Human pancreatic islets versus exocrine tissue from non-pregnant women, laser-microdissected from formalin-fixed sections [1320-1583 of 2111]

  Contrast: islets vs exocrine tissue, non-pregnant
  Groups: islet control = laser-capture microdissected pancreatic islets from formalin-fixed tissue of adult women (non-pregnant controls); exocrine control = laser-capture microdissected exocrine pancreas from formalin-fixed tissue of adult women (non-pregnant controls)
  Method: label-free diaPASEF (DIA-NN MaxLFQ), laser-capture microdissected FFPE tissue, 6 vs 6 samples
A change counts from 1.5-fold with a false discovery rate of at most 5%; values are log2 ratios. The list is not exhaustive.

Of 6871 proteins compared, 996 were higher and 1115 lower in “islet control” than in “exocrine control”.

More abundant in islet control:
FHF complex subunit HOOK-interacting protein 1B (FHIP1B): +0.8, 6/6 agree; Cyclin-dependent kinase 5 (CDK5): +0.8, 6/6 agree; F-box only protein 17 (FBXO17): +0.8, 6/6 agree; PDZ and LIM domain protein 4 (PDLIM4): +0.8, 6/6 agree; Membrane-bound transcription factor site-2 protease (MBTPS2): +0.8, 6/6 agree; F-box/SPRY domain-containing protein 1 (FBXO45): +0.8, 6/6 agree; Ras-related GTP-binding protein D (RRAGD): +0.8, 5/5 agree; Mitochondrial import inner membrane translocase subunit TIM14 (DNAJC19): +0.8, 6/6 agree; Store-operated calcium entry-associated regulatory factor (SARAF): +0.8, 6/6 agree; Glucose-6-phosphate exchanger SLC37A4 (SLC37A4): +0.8, 6/6 agree; Mitochondrial adenyl nucleotide antiporter SLC25A24 (SLC25A24): +0.8, 6/6 agree; Guanylate cyclase soluble subunit alpha-1 (GUCY1A1): +0.8, 6/6 agree.
Ubiquitin carboxyl-terminal hydrolase 48 (USP48): +0.8, 6/6 agree; Diphosphoinositol polyphosphate phosphohydrolase 1 (NUDT3): +0.8, 6/6 agree; Kinesin-like protein KIF1A (KIF1A): +0.8, 6/6 agree; Sulfhydryl oxidase 2 (QSOX2): +0.8, 6/6 agree; Cytosolic arginine sensor for mTORC1 subunit 2 (CASTOR2): +0.8, 6/6 agree; Leucyl-cystinyl aminopeptidase (LNPEP): +0.8, 6/6 agree; Cilia- and flagella-associated protein 410 (CFAP410): +0.8, 6/6 agree; Cap-specific mRNA (nucleoside-2'-O-)-methyltransferase 1 (CMTR1): +0.8, 6/6 agree; Ribonucleoside-diphosphate reductase subunit M2 B (RRM2B): +0.8, 6/6 agree; G-protein coupled receptor-associated protein LMBRD2 (LMBRD2): +0.8, 6/6 agree; Kinesin light chain 1 (KLC1): +0.8, 6/6 agree; Protein FAM219B (FAM219B): +0.8, 6/6 agree.
Protein phosphatase 1L (PPM1L): +0.8, 6/6 agree; Protein phosphatase 1 regulatory subunit 21 (PPP1R21): +0.8, 6/6 agree; Acetoacetyl-CoA synthetase (AACS): +0.8, 6/6 agree; Microtubule-associated protein 6 (MAP6): +0.8, 6/6 agree; Nuclear ubiquitous casein and cyclin-dependent kinase substrate 1 (NUCKS1): +0.8, 6/6 agree; Glycerol-3-phosphate acyltransferase 3 (GPAT3): +0.8, 6/6 agree; Atlastin-1 (ATL1): +0.8, 6/6 agree; Carbohydrate sulfotransferase 12 (CHST12): +0.8, 5/5 agree; Amine oxidase [flavin-containing] B (MAOB): +0.8, 5/6 agree; Core histone macro-H2A.1 (MACROH2A1): +0.8, 6/6 agree; Calcium uptake protein 1, mitochondrial (MICU1): +0.8, 6/6 agree; Ubiquitin carboxyl-terminal hydrolase MINDY-1 (MINDY1): +0.8, 6/6 agree.
Creatine kinase B-type (CKB): +0.8, 6/6 agree; Endonuclease 8-like 2 (NEIL2): +0.8, 6/6 agree; Microtubule-actin cross-linking factor 1, isoforms 1/2/3/4/5 (MACF1): +0.8, 6/6 agree; Ral GTPase-activating protein subunit alpha-1 (RALGAPA1): +0.8, 6/6 agree; Centrosomal protein of 170 kDa (CEP170): +0.8, 6/6 agree; EVI5-like protein (EVI5L): +0.8, 6/6 agree; Intermembrane lipid transfer protein VPS13C (VPS13C): +0.8, 6/6 agree; TSC22 domain family protein 1 (TSC22D1): +0.8, 5/6 agree; Complex III assembly factor LYRM7 (LYRM7): +0.8, 6/6 agree; Glycogenin-1 (GYG1): +0.7, 6/6 agree; Endonuclease domain-containing 1 protein (ENDOD1): +0.7, 6/6 agree; Numb-like protein (NUMBL): +0.7, 6/6 agree.
Phosphoribosyl pyrophosphate synthase-associated protein 2 (PRPSAP2): +0.7, 6/6 agree; Transportin-2 (TNPO2): +0.7, 6/6 agree; Polycomb complex protein BMI-1 (BMI1): +0.7, 6/6 agree; Constitutive coactivator of peroxisome proliferator-activated receptor gamma (FAM120B): +0.7, 6/6 agree; TATA box-binding protein-like 1 (TBPL1): +0.7, 6/6 agree; Protein FAM234B (FAM234B): +0.7, 6/6 agree; Mitochondrial outer membrane protein SLC25A46 (SLC25A46): +0.7, 6/6 agree; Cytoplasmic phosphatidylinositol transfer protein 1 (PITPNC1): +0.7, 6/6 agree; 1-acyl-sn-glycerol-3-phosphate acyltransferase alpha (AGPAT1): +0.7, 6/6 agree; Cartilage-associated protein (CRTAP): +0.7, 6/6 agree; HLA class I histocompatibility antigen, A alpha chain (HLA-A): +0.7, 6/6 agree; Rab3 GTPase-activating protein catalytic subunit (RAB3GAP1): +0.7, 6/6 agree.
Alpha-ketoglutarate-dependent dioxygenase FTO (FTO): +0.7, 6/6 agree; Sodium/potassium-transporting ATPase subunit gamma (FXYD2): +0.7, 6/6 agree; Bcl-2-like protein 2 (BCL2L2): +0.7, 6/6 agree; Glycosaminoglycan xylosylkinase (FAM20B): +0.7, 6/6 agree; Evolutionarily conserved signaling intermediate in Toll pathway, mitochondrial (ECSIT): +0.7, 6/6 agree; CMP-N-acetylneuraminate-beta-galactosamide-alpha-2,3-sialyltransferase 1 (ST3GAL1): +0.7, 6/6 agree; AP-2 complex subunit beta (AP2B1): +0.7, 6/6 agree; Pyruvate carboxylase, mitochondrial (PC): +0.7, 6/6 agree; Peroxisomal membrane protein 11B (PEX11B): +0.7, 6/6 agree; Mitochondrial import receptor subunit TOM20 homolog (TOMM20): +0.7, 6/6 agree; Inactive phospholipase C-like protein 2 (PLCL2): +0.7, 6/6 agree; Outer mitochondrial transmembrane helix translocase (ATAD1): +0.7, 6/6 agree.
Synaptopodin-2 (SYNPO2): +0.7, 6/6 agree; Annexin A6 (ANXA6): +0.7, 6/6 agree; Target of Myb1 membrane trafficking protein (TOM1): +0.7, 6/6 agree; Ras-related protein Rab-24 (RAB24): +0.7, 6/6 agree; Transcriptional regulator ATRX (ATRX): +0.7, 6/6 agree; Dipeptidyl peptidase 2 (DPP7): +0.7, 6/6 agree; Protein SCAI (SCAI): +0.7, 6/6 agree; Iron-sulfur clusters transporter ABCB7, mitochondrial (ABCB7): +0.7, 6/6 agree; Nuclear receptor corepressor 2 (NCOR2): +0.7, 6/6 agree; AH receptor-interacting protein (AIP): +0.7, 6/6 agree; Phosducin-like protein (PDCL): +0.7, 6/6 agree; Cation-independent mannose-6-phosphate receptor (IGF2R): +0.7, 6/6 agree.
17S U2 SnRNP complex component HTATSF1 (HTATSF1): +0.7, 6/6 agree; Serine/threonine-protein kinase TBK1 (TBK1): +0.7, 6/6 agree; Testis-specific Y-encoded-like protein 5 (TSPYL5): +0.7, 6/6 agree; Deoxyguanosine kinase, mitochondrial (DGUOK): +0.7, 6/6 agree; Protein EOLA1 (EOLA1/EOLA2): +0.7, 5/5 agree; Protein SCO2 homolog, mitochondrial (SCO2): +0.7, 6/6 agree; Trafficking protein particle complex subunit 9 (TRAPPC9): +0.7, 6/6 agree; Glucosamine-6-phosphate deaminase 1 (GNPDA1): +0.7, 6/6 agree; Metastasis-associated protein MTA1 (MTA1): +0.7, 6/6 agree; Autophagy-related protein 9A (ATG9A): +0.7, 6/6 agree; Vesicle transport protein SFT2C (SFT2D3): +0.7, 6/6 agree; Alpha-synuclein (SNCA): +0.7, 6/6 agree.
RNA-binding protein FXR1 (FXR1): +0.7, 6/6 agree; Large ribosomal subunit protein bL17m (MRPL17): +0.7, 6/6 agree; 5-cytosine rRNA methyltransferase NSUN4 (NSUN4): +0.7, 6/6 agree; Pyruvate kinase PKM (PKM): +0.7, 6/6 agree; Guanine nucleotide-binding protein subunit alpha-12 (GNA12): +0.7, 6/6 agree; DCC-interacting protein 13-beta (APPL2): +0.7, 6/6 agree; NFU1 iron-sulfur cluster scaffold homolog, mitochondrial (NFU1): +0.7, 6/6 agree; Transforming acidic coiled-coil-containing protein 2 (TACC2): +0.7, 6/6 agree; Tyrosyl-DNA phosphodiesterase 2 (TDP2): +0.7, 6/6 agree; Succinate--CoA ligase [ADP-forming] subunit beta, mitochondrial (SUCLA2): +0.7, 6/6 agree; Serine dehydratase-like (SDSL): +0.7, 6/6 agree; Tetratricopeptide repeat protein 39A (TTC39A): +0.7, 6/6 agree.
Large ribosomal subunit protein bL28m (MRPL28): +0.7, 6/6 agree; Required for meiotic nuclear division protein 1 homolog (RMND1): +0.7, 6/6 agree; Retinoic acid-induced protein 1 (RAI1): +0.7, 6/6 agree; Sulfite oxidase, mitochondrial (SUOX): +0.7, 6/6 agree; REST corepressor 3 (RCOR3): +0.7, 6/6 agree; Ribosomal protein S6 kinase alpha-3 (RPS6KA3): +0.7, 6/6 agree; Protein FAM177A1 (FAM177A1): +0.7, 6/6 agree; E3 ubiquitin-protein ligase RING2 (RNF2): +0.7, 6/6 agree; Alpha-taxilin (TXLNA): +0.7, 6/6 agree; Ornithine aminotransferase, mitochondrial (OAT): +0.7, 6/6 agree; N-acetylglucosamine-6-phosphate deacetylase (AMDHD2): +0.7, 6/6 agree; Large ribosomal subunit protein uL10m (MRPL10): +0.7, 6/6 agree.
Uridine-cytidine kinase 1 (UCK1): +0.7, 6/6 agree; Echinoderm microtubule-associated protein-like 2 (EML2): +0.7, 6/6 agree; Thioredoxin-related transmembrane protein 1 (TMX1): +0.7, 6/6 agree; Phosphatase and actin regulator 2 (PHACTR2): +0.7, 6/6 agree; Centrosomal protein of 97 kDa (CEP97): +0.7, 6/6 agree; Sorting nexin-17 (SNX17): +0.7, 6/6 agree; Myosin-10 (MYH10): +0.7, 6/6 agree; Tubulin alpha-8 chain (TUBA8): +0.7, 6/6 agree; Tyrosine-protein phosphatase non-receptor type 11 (PTPN11): +0.7, 6/6 agree; Chromobox protein homolog 1 (CBX1): +0.7, 6/6 agree; ATP-binding cassette sub-family D member 3 (ABCD3): +0.7, 6/6 agree; Basal cell adhesion molecule (BCAM): +0.7, 6/6 agree.

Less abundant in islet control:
Doublecortin domain-containing protein 2 (DCDC2): -0.9, 5/5 agree; Glutathione hydrolase 1 proenzyme (GGT1): -0.9, 4/4 agree; Mitochondrial import inner membrane translocase subunit Tim8 B (TIMM8B): -0.9, 6/6 agree; Nuclear factor 1 X-type (NFIX): -0.9, 6/6 agree; Mitochondrial ornithine transporter 1 (SLC25A15): -0.9, 4/4 agree; Membrane-associated guanylate kinase, WW and PDZ domain-containing protein 3 (MAGI3): -0.9, 6/6 agree; FERM, ARHGEF and pleckstrin domain-containing protein 1 (FARP1): -0.9, 6/6 agree; UDP-GlcNAc:betaGal beta-1,3-N-acetylglucosaminyltransferase 7 (B3GNT7): -0.9, 4/4 agree; NADH dehydrogenase [ubiquinone] flavoprotein 3, mitochondrial (NDUFV3): -0.9, 6/6 agree; Endonuclease G, mitochondrial (ENDOG): -0.9, 5/6 agree; Catenin delta-1 (CTNND1): -0.9, 6/6 agree; ATP-dependent RNA helicase DDX18 (DDX18): -0.9, 6/6 agree; Growth factor receptor-bound protein 14 (GRB14): -0.9, 5/5 agree; Sorting nexin-33 (SNX33): -0.9, 6/6 agree; Nostrin (NOSTRIN): -0.9, 5/5 agree; Cytoskeleton-associated protein 4 (CKAP4): -0.9, 6/6 agree; Tenascin-X (TNXB): -0.9, 6/6 agree; SRSF protein kinase 1 (SRPK1): -0.9, 6/6 agree; Protein phosphatase Slingshot homolog 3 (SSH3): -0.9, 6/6 agree; Thymosin beta-4 (TMSB4X): -0.9, 6/6 agree; Cordon-bleu protein-like 1 (COBLL1): -0.9, 6/6 agree; Proliferation-associated protein 2G4 (PA2G4): -0.9, 6/6 agree; Differentially expressed in FDCP 6 homolog (DEF6): -0.9, 5/5 agree; Diacylglycerol kinase alpha (DGKA): -0.9, 6/6 agree; Heat shock protein beta-1 (HSPB1): -0.9, 6/6 agree; Acyl-coenzyme A thioesterase 9, mitochondrial (ACOT9): -0.9, 6/6 agree.
Coiled-coil domain-containing protein 9B (CCDC9B): -0.9, 4/4 agree; Uncharacterized protein KIAA1671 (KIAA1671): -0.9, 6/6 agree; E3 ubiquitin-protein ligase NEDD4-like (NEDD4L): -0.9, 6/6 agree; Beta-2-syntrophin (SNTB2): -0.9, 6/6 agree; Protein CREG1 (CREG1): -0.9, 6/6 agree; Caspase recruitment domain-containing protein 6 (CARD6): -0.9, 5/5 agree; Desmin (DES): -0.9, 6/6 agree; ETS-related transcription factor Elf-3 (ELF3): -0.9, 3/3 agree; E3 ubiquitin-protein ligase synoviolin (SYVN1): -0.9, 6/6 agree; Signal recognition particle subunit SRP54 (SRP54): -0.9, 6/6 agree; UPF0538 protein C2orf76 (C2orf76): -0.9, 2/2 agree; rRNA 2'-O-methyltransferase fibrillarin (FBL): -0.9, 6/6 agree; DnaJ homolog subfamily C member 21 (DNAJC21): -0.9, 6/6 agree; Tumor necrosis factor receptor superfamily member 16 (NGFR): -0.9, 6/6 agree; Cell death regulator Aven (AVEN): -0.9, 6/6 agree; WD repeat-containing protein 55 (WDR55): -0.9, 6/6 agree; Eukaryotic translation initiation factor 2D (EIF2D): -0.9, 6/6 agree; Mannose-1-phosphate guanylyltransferase regulatory subunit alpha (GMPPA): -0.9, 6/6 agree; Growth factor receptor-bound protein 10 (GRB10): -0.9, 6/6 agree; Equilibrative nucleobase transporter 1 (SLC43A3): -0.9, 6/6 agree; Cyclin-dependent kinase 4 inhibitor C (CDKN2C): -0.9, 6/6 agree; Uncharacterized protein C1orf198 (C1orf198): -0.9, 6/6 agree; Nuclear transport factor 2 (NUTF2): -0.9, 6/6 agree; Cytoplasmic tRNA 2-thiolation protein 1 (CTU1): -0.9, 6/6 agree; BOS complex subunit TMEM147 (TMEM147): -0.9, 6/6 agree; Disks large homolog 3 (DLG3): -0.9, 6/6 agree.
Transmembrane emp24 domain-containing protein 9 (TMED9): -0.9, 6/6 agree; Guanine nucleotide-binding protein G(i) subunit alpha-3 (GNAI3): -0.9, 6/6 agree; ATP-binding cassette sub-family C member 3 (ABCC3): -0.9, 6/6 agree; UPF0462 protein C4orf33 (C4orf33): -0.9, 3/3 agree; Syntenin-1 (SDCBP): -0.9, 6/6 agree; Protein salvador homolog 1 (SAV1): -0.9, 3/3 agree; Tumor necrosis factor alpha-induced protein 2 (TNFAIP2): -0.9, 6/6 agree; Polymeric immunoglobulin receptor (PIGR): -0.9, 4/4 agree; F-box only protein 2 (FBXO2): -0.9, 6/6 agree; Cadherin-1 (CDH1): -0.9, 6/6 agree; DnaJ homolog subfamily C member 1 (DNAJC1): -0.9, 6/6 agree; 1-phosphatidylinositol 4,5-bisphosphate phosphodiesterase beta-1 (PLCB1): -0.9, 6/6 agree; Apoptosis-associated speck-like protein containing a CARD (PYCARD): -0.9, 6/6 agree; Cytochrome P450 3A5 (CYP3A5): -0.9, 5/5 agree; dCTP pyrophosphatase 1 (DCTPP1): -0.9, 5/6 agree; Tetraspanin-8 (TSPAN8): -0.9, 6/6 agree; Pseudouridine-5'-phosphatase (PUDP): -0.9, 6/6 agree; UDP-glucose:glycoprotein glucosyltransferase 1 (UGGT1): -0.9, 6/6 agree; Elongation factor 1-gamma (EEF1G): -0.9, 6/6 agree; Signal recognition particle subunit SRP72 (SRP72): -0.9, 6/6 agree; Fibulin-2 (FBLN2): -0.9, 4/4 agree; Telomerase protein component 1 (TEP1): -0.9, 5/5 agree; Endosialin (CD248): -0.9, 6/6 agree; Mitogen-activated protein kinase kinase kinase 5 (MAP3K5): -0.8, 6/6 agree; Esterase OVCA2 (OVCA2): -0.8, 6/6 agree; p21-activated protein kinase-interacting protein 1 (PAK1IP1): -0.8, 6/6 agree.
Protein ERGIC-53 (LMAN1): -0.8, 6/6 agree; Ribosomal L1 domain-containing protein 1 (RSL1D1): -0.8, 6/6 agree; Dipeptidyl peptidase 1 (CTSC): -0.8, 6/6 agree; SERPINE1 mRNA-binding protein 1 (SERBP1): -0.8, 6/6 agree; Stabilin-1 (STAB1): -0.8, 6/6 agree; Short-chain specific acyl-CoA dehydrogenase, mitochondrial (ACADS): -0.8, 6/6 agree; Hepatocyte nuclear factor 1-beta (HNF1B): -0.8, 6/6 agree; Replication factor C subunit 1 (RFC1): -0.8, 6/6 agree; GDH/6PGL endoplasmic bifunctional protein (H6PD): -0.8, 5/6 agree; Coxsackievirus and adenovirus receptor (CXADR): -0.8, 5/6 agree; Desmocollin-2 (DSC2): -0.8, 6/6 agree; Man(5)GlcNAc(2)-PP-dolichol translocation protein RFT1 (RFT1): -0.8, 6/6 agree; Legumain (LGMN): -0.8, 5/5 agree; Bax inhibitor 1 (TMBIM6): -0.8, 6/6 agree; Guanine nucleotide-binding protein G(I)/G(S)/G(O) subunit gamma-5 (GNG5): -0.8, 5/5 agree; Plasma membrane ascorbate-dependent reductase CYBRD1 (CYBRD1): -0.8, 6/6 agree; Vimentin (VIM): -0.8, 6/6 agree; Dual specificity mitogen-activated protein kinase kinase 6 (MAP2K6): -0.8, 6/6 agree; Ubiquitin carboxyl-terminal hydrolase MINDY-3 (MINDY3): -0.8, 6/6 agree; Synaptogyrin-2 (SYNGR2): -0.8, 6/6 agree; E3 ubiquitin-protein ligase TRIM32 (TRIM32): -0.8, 6/6 agree; Atypical kinase COQ8A, mitochondrial (COQ8A): -0.8, 6/6 agree; Collagen alpha-1(I) chain (COL1A1): -0.8, 6/6 agree; Histidine--tRNA ligase, cytoplasmic (HARS1): -0.8, 6/6 agree; Mannose-1-phosphate guanylyltransferase catalytic subunit beta (GMPPB): -0.8, 6/6 agree; Exostosin-like 2 (EXTL2): -0.8, 6/6 agree.
ADP-ribose glycohydrolase MACROD1 (MACROD1): -0.8, 6/6 agree; Transmembrane protein 222 (TMEM222): -0.8, 6/6 agree; Lumican (LUM): -0.8, 6/6 agree; Laminin subunit alpha-1 (LAMA1): -0.8, 6/6 agree; Isocitrate dehydrogenase [NADP] cytoplasmic (IDH1): -0.8, 6/6 agree; Insulin-like growth factor 2 mRNA-binding protein 2 (IGF2BP2): -0.8, 5/5 agree; Collagen alpha-1(III) chain (COL3A1): -0.8, 6/6 agree; c-Myc-binding protein (MYCBP): -0.8, 6/6 agree; Mesencephalic astrocyte-derived neurotrophic factor (MANF): -0.8, 6/6 agree; Thiol S-methyltransferase TMT1A (TMT1A): -0.8, 6/6 agree; Phosphatidylinositol 4,5-bisphosphate 3-kinase catalytic subunit beta isoform (PIK3CB): -0.8, 6/6 agree; Tyrosine-protein kinase SYK (SYK): -0.8, 6/6 agree; Calcineurin B homologous protein 3 (TESC): -0.8, 6/6 agree; Immunoglobulin heavy constant mu (IGHM): -0.8, 6/6 agree; ADP-dependent glucokinase (ADPGK): -0.8, 6/6 agree; Complement C5 (C5): -0.8, 6/6 agree; WW domain-binding protein 2 (WBP2): -0.8, 6/6 agree; Hippocalcin-like protein 1 (HPCAL1): -0.8, 6/6 agree; Coagulation factor XIII A chain (F13A1): -0.8, 6/6 agree; Ribose-phosphate pyrophosphokinase 2 (PRPS2): -0.8, 6/6 agree; RelA-associated inhibitor (PPP1R13L): -0.8, 6/6 agree; Methylcrotonoyl-CoA carboxylase subunit alpha, mitochondrial (MCCC1): -0.8, 6/6 agree; Catenin alpha-1 (CTNNA1): -0.8, 6/6 agree; Glyoxylate reductase/hydroxypyruvate reductase (GRHPR): -0.8, 6/6 agree; Sickle tail protein homolog (KIAA1217): -0.8, 6/6 agree; UDP-glucose 4-epimerase (GALE): -0.8, 6/6 agree.
Galactose-1-phosphate uridylyltransferase (GALT): -0.8, 6/6 agree; Transcription factor BTF3 (BTF3): -0.8, 6/6 agree.